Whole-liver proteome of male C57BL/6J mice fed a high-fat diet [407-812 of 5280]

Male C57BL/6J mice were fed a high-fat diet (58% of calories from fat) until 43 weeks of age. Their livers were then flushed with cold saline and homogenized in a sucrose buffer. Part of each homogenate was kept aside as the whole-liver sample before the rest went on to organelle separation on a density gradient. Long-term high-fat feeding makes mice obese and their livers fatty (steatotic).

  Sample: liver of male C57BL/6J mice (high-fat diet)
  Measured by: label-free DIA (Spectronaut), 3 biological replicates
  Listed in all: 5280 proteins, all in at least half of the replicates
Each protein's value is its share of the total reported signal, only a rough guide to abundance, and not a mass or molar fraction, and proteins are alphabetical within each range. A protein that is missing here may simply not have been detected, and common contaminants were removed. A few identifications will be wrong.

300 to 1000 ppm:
gene,accession
Aars1,Q8BGQ7
Abcb11,Q9QY30
Abcb7,Q61102
Abhd12,Q99LR1
Amdhd1,Q9DBA8
Ap2a1,P17426
Arcn1,Q5XJY5
Asl,Q91YI0
Atox1,O08997
Atp1a1,Q8VDN2
Atp1b1,P14094
Atp5f1d,Q9D3D9
Auh,Q9JLZ3
Blvrb,Q923D2
Bphl,Q8R164
Btf3,Q64152
Cisd1,Q91WS0
Clk3,O35492
Cmpk1,Q9DBP5
Copa,Q8CIE6
Copb2,O55029
Cox5a,P12787
Cox5b,P19536
Cth,Q8VCN5
Ctnnbl1,Q9CWL8
Ctsb,P10605
Cyp2a12,P56593
Cyp2c40,P56657
Cyp2c50,Q91X77
Cyp2d12,Q8BVD2
Cyp2d22,Q9JKY7
Cyp2d9,P11714
Cyp2f2,P33267
Dbi,P31786
Dbt,P53395
Ddost,O54734
Ddx1,Q91VR5
Ddx51,Q6P9R1
Dhcr7,O88455
Dhrs1,Q99L04
Ech1,O35459
Eef1a2,P62631
Eef1b,O70251
Eef1e1,Q9D1M4
Ehd3,Q9QXY6
Ephx2,P34914
Esd,Q9R0P3
Etfb,Q9DCW4
Etfdh,Q921G7
Fabp2,P55050
Fads2,Q9Z0R9
Ganab,Q8BHN3
Gck,P52792
Gcn1,E9PVA8
Gdi2,Q61598
Gfus,P23591
Gm4951,Q3UED7
Gpd2,Q64521
Gpt,Q8QZR5
Gsta4,P24472
Gstm4,Q8R5I6
H1-4,P43274
Hacd3,Q8K2C9
Hadhb,Q99JY0
Hao1,Q9WU19
Hint1,P70349
Hint2,Q9D0S9
Hmgcs1,Q8JZK9
Hnrnpk,P61979
Hnrnpu,Q8VEK3
Hpd,P49429
Hsd17b2,P51658
Iars1,Q8BU30
Idh2,P54071
Idh3b,Q91VA7
Ifi35,Q9D8C4
Isg15,Q64339
Isoc2b,Q9DCC7
Khk,P97328
Kyat3,Q71RI9
Lcp1,Q61233
Lman2,Q9DBH5
Luc7l,Q9CYI4
Macroh2a1,Q9QZQ8
Mlycd,Q99J39
Mttp,O08601
Mup14,B8JI96
Myo6,E9PVU0
Nadk2,Q8C5H8
Napsa,O09043
Nat8f2,Q8CHQ9
Ndufa4,Q62425
Ndufb11,O09111
Ndufs1,Q91VD9
Ndufs2,Q91WD5
Nme1,P15532
Nqo2,Q9JI75
Nudt7,Q99P30
Pbld1,Q9DCG6
Pbld2,Q9CXN7
Pcbp1,P60335
Pex11a,Q9Z211
Pex16,Q91XC9
Pgm1,Q9D0F9
Pgrmc2,Q80UU9
Phyhd1,Q9DB26
Pip4k2a,O70172
Prpf8,Q99PV0
Prxl2a,Q9CYH2
Psmd1,Q3TXS7
Psmd13,Q9WVJ2
Psmd6,Q99JI4
Psmd8,Q9CX56
Ptbp1,P17225
Ptbp2,Q91Z31
Pter,Q60866
Ptges3,Q9R0Q7
Pxmp2,Q5D073
Qprt,Q91X91
Ran,P62827
Rap1b,Q99JI6
Rdh11,Q9QYF1
Rdh9,Q8K5C8
Rpl13,P47963
Rpl15,Q9CZM2
Rpl21,O09167
Rpl22,P67984
Rpl32,P62911
Rpl35a,O55142
Rpl37a,P61514
Rpl4,Q9D8E6
Rps11,P62281
Rps19,Q9CZX8
Rps23,P62267
Rps3,P62908
Sacm1l,Q9EP69
Sdha,Q8K2B3
Sdhc,Q9CZB0
Sds,Q8VBT2
Sec14l2,Q99J08
Selenbp1,P17563
Slc25a11,Q9CR62
Snrpe,P62305
Snrpf,P62307
Sod2,P09671
Sqor,Q9R112
Srsf7,Q8BL97
Sult1a1,E9QNL5
Sult1d1,Q3UZZ6
Sult2a8,Q8BGL3
Tcirg1,Q9JHF5
Tcp1,P11983
Tmlhe,Q91ZE0
Tmsb4x,P20065
Tmt1b,Q9DD20
Tuba4a,P68368
Ube2v2,Q9D2M8
Uck1,P52623
Ugt1a6b,K9J7B2
Ugt1a9,Q62452
Ugt2b34,Q8K154
Uqcrc1,Q9CZ13
Uqcrfs1,Q9CR68
Uqcrq,Q9CQ69
Uroc1,Q8VC12
Usp10,P52479
Wdr1,O88342
Xdh,Q00519

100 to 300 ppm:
symbol,protein_id
A1cf,Q5YD48
Aacs,Q9D2R0
Aarsd1,Q3THG9
Abracl,Q4KML4
Acadvl,P50544
Acnat1,A2AKK5
Aco2,Q99KI0
Acot11,Q8VHQ9
Acot13,Q9CQR4
Acot2,Q9QYR9
Acsm1,Q91VA0
Actn4,P57780
Acy1,Q99JW2
Adh4,Q9QYY9
Adtrp,Q8C138
Agpat3,Q9D517
Ak4,Q9WUR9
Aldh7a1,Q9DBF1
Amacr,O09174
Amt,Q8CFA2
Anxa3,O35639
Anxa4,P97429
Ap1b1,O35643
Ap1g1,P22892
Ap2m1,P84091
Ap3b1,Q9Z1T1
Arf4,P61750
Arl1,P61211
Arsa,P50428
Asgr1,P34927
Atp11c,Q9QZW0
Bbox1,Q924Y0
Bpnt1,Q9Z0S1
Ca2,P00920
Cald1,E9QA16
Cct2,P80314
Cct8,P42932
Cdc37,Q61081
Ces2g,E9PV38
Cfl1,P18760
Clybl,Q8R4N0
Colgalt1,Q8K297
Coq6,Q8R1S0
Cpox,P36552
Cpt1a,P97742
Cpt2,P52825
Creg1,O88668
Cs,Q9CZU6
Cse1l,Q9ERK4
Cstb,Q62426
Cul4a,Q3TCH7
Cyb5a,P56395
Cyc1,Q9D0M3
Cyp7b1,Q60991
Dcaf11,Q91VU6
Dcxr,Q91X52
Derl1,Q99J56
Dglucy,Q8BH86
Dhcr24,Q8VCH6
Dhx9,A0A087WPL5
Dkc1,Q9ESX5
Dld,O08749
Dpp3,Q99KK7
Dusp3,Q9D7X3
Eci1,P42125
Eif2s3x,Q9Z0N1
Eif3e,P60229
Eif4g1,Q6NZJ6
Eml2,Q7TNG5
Ergic1,Q9DC16
Erp29,P57759
Exosc7,Q9D0M0
Faf2,Q3TDN2
Fahd1,Q8R0F8
Fam20b,Q8VCS3
Fgb,Q8K0E8
Fitm2,P59266
Fkbp4,P30416
Fkbp5,Q64378
Flna,Q8BTM8
Flnb,Q80X90
Gadl1,Q80WP8
Galm,Q8K157
Gatd3,Q9D172
Gc,P21614
Gcat,O88986
Gcdh,Q60759
Gckr,Q91X44
Gclm,O09172
Ggact,Q923B0
Gk,Q64516
Gne,Q91WG8
Got1,P05201
Gpam,Q61586
Gpx4,O70325
Gstm7,Q80W21
Gstt3,Q99L20
Guk1,Q64520
H2ax,P27661
Hacd2,Q9D3B1
Hax1,O35387
Hnrnpc,Q9Z204
Hsd17b11,Q9EQ06
Hspa1l,P16627
Hspa4,Q3U2G2
Hspg2,B1B0C7
Hypk,Q9CR41
Idnk,Q8R0J8
Igbp1,Q61249
Iqgap1,Q9JKF1
Kpnb1,P70168
Kyat1,Q8BTY1
Lamp2,P17047
Lap3,Q9CPY7
Lgals9,G3X9T7
Lima1,Q9ERG0
Llgl2,Q3TJ91
Lonp2,Q9DBN5
Lrpprc,Q6PB66
Lrrc59,Q922Q8
Maob,Q8BW75
Mecr,Q9DCS3
Mix23,Q8R3Q6
Mmgt1,Q8K273
Mmut,P16332
Mogs,Q80UM7
Mpdu1,Q9R0Q9
Mrps2,Q924T2
Msra,Q9D6Y7
Mtatp8,P03930
Mtco2,P00405
Myh9,Q8VDD5
Naca,P70670
Nampt,Q99KQ4
Napg,Q9CWZ7
Ndufb4,Q9CQC7
Ndufs3,Q9DCT2
Ndufs5,Q99LY9
Ndufv2,Q9D6J6
Nedd4,P46935
Nipsnap1,O55125
Nme2,Q01768
Nsdhl,Q9R1J0
Ogdh,Q60597
Ola1,Q9CZ30
Pa2g4,P50580
Paics,Q9DCL9
Pank3,Q8R2W9
Park7,Q99LX0
Pcbp2,Q61990
Pdcd5,P56812
Pdcd6,P12815
Pdia4,P08003
Pdia5,Q921X9
Pdia6,Q3TML0
Pex14,Q9R0A0
Pfn1,P62962
Pgm3,Q9CYR6
Plec,Q9QXS1
Poldip2,Q91VA6
Pon3,Q62087
Ppa1,Q9D819
Ppa2,Q91VM9
Ppib,P24369
Ppp2r1a,Q76MZ3
Ppp2r5d,Q7TNL5
Prdx3,P20108
Preb,Q9WUQ2
Psmb1,O09061
Psmc1,P62192
Psmc4,P54775
Psmd2,Q8VDM4
Psmd4,O35226
Pzp,Q61838
Qars1,Q8BML9
Rab5c,P35278
Rbm19,Q8R3C6
Rcc1,Q8VE37
Rev3l,Q61493
Rmdn3,Q3UJU9
Rnf213,E9Q555
Rnpep,Q8VCT3
Rpl11,Q9CXW4
Rpl23,P62830
Rpl24,Q8BP67
Rpl29,P47915
Rpl34,Q9D1R9
Rpl7,P14148
Rpn2,Q9DBG6
Rps10,P63325
Rps18,P62270
Rps26,P62855
Rps8,P62242
Rpsa,P14206
Rtn4,Q99P72
Samm50,Q8BGH2
Sar1b,Q9CQC9
Sec23b,Q9D662
Sec31a,Q3UPL0
Sec61a1,P61620
Selenoo,Q9DBC0
Sfpq,Q8VIJ6
Sh3glb1,Q9JK48
Shpk,Q9D5J6
Shprh,Q7TPQ3
Slc25a21,Q8BZ09
Slc27a5,Q4LDG0
Slc37a4,A0A1L1SUI3
Slc39a14,Q75N73
Sord,Q64442
Spcs2,Q9CYN2
Spr,Q91XH5
Sqstm1,Q64337
Srp54,P14576
Stk16,O88697
Sugp2,Q8CH09
Surf4,Q64310
Tango2,P54797
Tapbp,Q9R233
Tbcel,Q8C5W3
Tecr,Q9CY27
Tf,Q921I1
Tmem254,P0DN89
Tra2b,P62996
Tram1,Q91V04
Ttc36,Q8VBW8
Ttc39c,Q8VE09
U2af1,Q9D883
Ugdh,O70475
Ugt2a3,Q8BWQ1
Usp9x,P70398
Vcl,Q64727
Vdac3,Q60931
Vwa8,Q8CC88
Xylb,Q3TNA1
Ybx1,P62960
Yeats2,Q3TUF7
Ywhag,P61982